**CXorf49, Uncharacterized protein CXorf49, Homo sapiens**

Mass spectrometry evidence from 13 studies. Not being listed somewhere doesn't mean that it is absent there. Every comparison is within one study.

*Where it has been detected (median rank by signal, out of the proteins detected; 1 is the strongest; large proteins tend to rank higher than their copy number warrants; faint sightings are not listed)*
- RD cells (Homo sapiens with Enterovirus A71); #540 of 2600 (1 study)
- RD cells; #1200 of 7700 (2 studies, 1100 to 1400)
- NBL-S cells; #1000 of 3900 (1 study)
- MO3.13 cells; #970 of 1800 (4 studies, 440 to 1500)
- TT cells; #4000 of 8100 (1 study)
- prostate cancer cells; #4600 of 9600 (1 study)

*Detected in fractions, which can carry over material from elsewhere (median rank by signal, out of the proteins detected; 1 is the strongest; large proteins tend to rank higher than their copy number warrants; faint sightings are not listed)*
- NBL-S cells, plasma membrane; #1400 of 4800 (1 study)

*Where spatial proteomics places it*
- nucleus; U2OS cells

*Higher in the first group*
- 500 nM decitabine vs untreated — human SKOV3-IP1 ovarian cancer cells — quantified only in decitabine (n=3)

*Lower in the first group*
- STAU1 knockdown vs control — human RD embryonal rhabdomyosarcoma cells — 17-fold (n=3)